**RUN domain-containing protein 1 (RUNDC1) in Homo sapiens**

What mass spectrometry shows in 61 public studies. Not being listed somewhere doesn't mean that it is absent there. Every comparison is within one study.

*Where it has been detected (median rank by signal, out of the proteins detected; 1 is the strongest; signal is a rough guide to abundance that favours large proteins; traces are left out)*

KARPAS-45 cells	no. 1200 of 3400 (1 study)
vertebra	no. 2400 of 5700 (1 study)
pelvis	no. 2500 of 5400 (1 study)
22Rv1 cells	no. 3200 of 7300 (1 study)
HEK293 Flp-In cells	no. 3400 of 8400 (1 study)
skull	no. 2800 of 5100 (1 study)
TT cells	no. 3700 of 8100 (1 study)
pelvis bone marrow	no. 3100 of 5500 (1 study)
T47D cells	no. 3400 of 6200 (2 studies, 3000 to 3900)
MCF7 and T47D cells	no. 4000 of 7400 (1 study)
breast tumor	no. 3900 of 6700 (1 study)
LNCaP cells	no. 4000 of 6700 (3 studies, 2800 to 4700)
K029A cells	no. 3900 of 6300 (1 study)
BT-20 cells	no. 4400 of 8100 (1 study)
NCI-H660 cells	no. 4800 of 9500 (1 study)
prostate cancer organoids	no. 4200 of 7100 (1 study)
MCF-7 cells	no. 4500 of 7800 (6 studies, 2000 to 5200)
induced neurons	no. 4700 of 7600 (1 study)
Flp-In T-REx 293 cells	no. 5000 of 8300 (1 study)
induced pluripotent stem cells	no. 4800 of 7700 (2 studies, 4400 to 5200)
LNCaP AI cells	no. 4600 of 6700 (1 study)
A549 cells	no. 4900 of 7500 (1 study)
HEK293T cells	no. 5000 of 7800 (2 studies, 4700 to 5200)
BT-474 cells	no. 5000 of 7700 (2 studies, 3500 to 6500)
Flp-In 293 cells	no. 5000 of 7700 (1 study)
MDA-MB-231 cells	no. 4600 of 6600 (1 study)
iPSC-derived cardiomyocytes	no. 6000 of 11000 (1 study)
pancreatic islets	no. 4800 of 6900 (1 study)
prostate cancer cells	no. 5300 of 8400 (2 studies, 4200 to 6400)
PC-3 cells	no. 5500 of 9000 (1 study)
A375 cells	no. 5200 of 8000 (3 studies, 4100 to 5800)
HMC3 cells	no. 5400 of 8200 (1 study)
HT-29 cells	no. 6000 of 9400 (2 studies, 5400 to 6500)
HEK293 cells	no. 5800 of 8700 (1 study)
Huh7 cells	no. 6400 of 10000 (2 studies, 5400 to 7400)
trophectoderm-like cells	no. 5900 of 8600 (1 study)
SH-SY5Y cells	no. 6200 of 9400 (1 study)
lymphoma cell lines	no. 6300 of 9100 (1 study)
HCT116 cells	no. 6700 of 9900 (2 studies, 5900 to 7500)

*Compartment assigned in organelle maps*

cytosol	NCI-H2009 cells

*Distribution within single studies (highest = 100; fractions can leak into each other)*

LCC2 cells 100, MCF7 cells 95, HCC1954 cells 65, SK-BR-3 cells 62, down to BT-549 cells 41
T47D cells 100, HCC1419 cells 77, MCF7 cells 72, SUM149PT cells 37, down to HCC1143 cells 30
SUM185PE cells 100, MDA-MB-453 cells 86, HCC1937 cells 68, MDA-MB-468 cells 63, down to BT-549 cells 41
TT cells 100, COR-L24 cells 20, KYSE-270 cells 12, SU.86.86 cells 8

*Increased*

EBV infection (2 days) vs uninfected [primary B cells isolated from human peripheral blood and cultured]: 1.6-fold (n=3)
FBL knockdown vs scrambled control, 96 h [cultured human cells]: 1.4-fold (n=3)
auxin-induced UPF1 depletion (24 h) vs DMSO [human HCT116 cells with auxin-inducible degron-tagged UPF1]: 1.7-fold (n=4)
MG132 vs DMSO in complete medium [human HEK293T cells]: 2.1-fold (n=4)
MLN4924 vs DMSO in complete medium [human HEK293T cells]: 2.4-fold (n=4)
1 nM R1881 for 28 h vs DMSO [human VCaP prostate cancer cells after 2 days in hormone-deprived medium]: 1.7-fold (n=3)

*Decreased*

gemcitabine (20 nM, 24 h) vs untreated [human A375 melanoma cells]: 1.6-fold (n=3)
vemurafenib (24 h) vs untreated [human A375 melanoma cells]: 2-fold (n=3)
SARS-CoV-2 infection (24 h) vs mock [human Calu-3 cells]: 1.4-fold (n=3)
hypoxia (1% O2, 1 week) vs normoxia (21% O2) [human HEK293 wild-type cells]: 1.6-fold (n=3)
narciclasine (24 h) vs DMSO [human HMC3 microglial cells]: 2.3-fold (n=3)
Torin2 (24 h) vs DMSO [human HMC3 microglial cells]: 1.8-fold (n=3)
DMAG-17 (3 days) vs untreated [proliferative early-passage human IMR90 lung fibroblasts]: quantified only in untreated (n=3)
day 1 vs day 0 of neuronal differentiation [H9 human embryonic stem cells differentiating into induced neurons by NGN2 induction]: 1.6-fold (n=2)
day 2 vs day 0 of neuronal differentiation [H9 human embryonic stem cells differentiating into induced neurons by NGN2 induction]: 2-fold (n=2)
day 4 vs day 0 of neuronal differentiation [H9 human embryonic stem cells differentiating into induced neurons by NGN2 induction]: 1.7-fold (n=2)
day 6 vs day 0 of neuronal differentiation [H9 human embryonic stem cells differentiating into induced neurons by NGN2 induction]: 1.4-fold (n=2)
compound T (48 h) vs DMSO [human LNCaP cells]: 2.8-fold (n=3)
squamous cell carcinoma vs adenocarcinoma [early-stage non-small cell lung cancer tumours]: 1.5-fold (n=32)
compound T (48 h) vs DMSO [human PC3 cells]: quantified only in PC3 DMSO (n=3)
signet ring carcinoma cells vs non-cancerous epithelial cells [laser-microdissected cells from formalin-fixed prostate tissue of a patient with signet ring cell carcinoma]: 1.5-fold (n=3)
MVA infection (4 h) vs mock-infected (4 h) [PMA-differentiated human THP-1 macrophages]: 1.5-fold (n=2)
MVA infection (12 h) vs mock-infected (12 h) [PMA-differentiated human THP-1 macrophages]: 2.8-fold (n=2)
MVA infection with cytosine arabinoside (12 h) vs mock-infected (12 h) [PMA-differentiated human THP-1 macrophages]: 2.7-fold (n=2)
heat-inactivated MVA (12 h) vs mock-infected (12 h) [PMA-differentiated human THP-1 macrophages]: 1.5-fold (n=2)
2% DMSO vs N2B27 medium without DMSO [human naive pluripotent stem cells differentiated in 2D culture toward trophectoderm]: 1.8-fold

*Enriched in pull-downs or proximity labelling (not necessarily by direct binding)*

APEX2-ULK1 vs APEX2 alone, both with non-targeting siRNA [APEX2 proximity-labelling streptavidin pull-downs from human HEK293 Flp-In T-REx cells]: quantified only in APEX2-ULK1, control siRNA (n=3)

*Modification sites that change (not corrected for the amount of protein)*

S491 phosphorylation (Q96C34): USP7 inhibitor (2 h) vs untreated [human retinal pigment epithelial cells]: 1.8-fold lower (n=3)
S491 phosphorylation (Q96C34): okadaic acid vs untreated [human retinal pigment epithelial cells]: 2.2-fold lower (n=3)
S497 phosphorylation (Q96C34): 10% serum (10 min) vs untreated [human ML-1 cells]: 6.9-fold higher (n=4)
S71 phosphorylation (Q96C34): cisplatin for 24 h vs untreated, V5 control cells [human OVCAR5 ovarian cancer cells]: 1.9-fold higher (n=4)
S71 phosphorylation (Q96C34): cisplatin for 24 h vs untreated, V5-CT45 cells [human OVCAR5 ovarian cancer cells]: 2.8-fold higher (n=4)
S75 phosphorylation (Q96C34): cisplatin for 24 h vs untreated, V5 control cells [human OVCAR5 ovarian cancer cells]: 2.2-fold higher (n=4)
S75 phosphorylation (Q96C34): cisplatin for 24 h vs untreated, V5-CT45 cells [human OVCAR5 ovarian cancer cells]: 3.3-fold higher (n=4)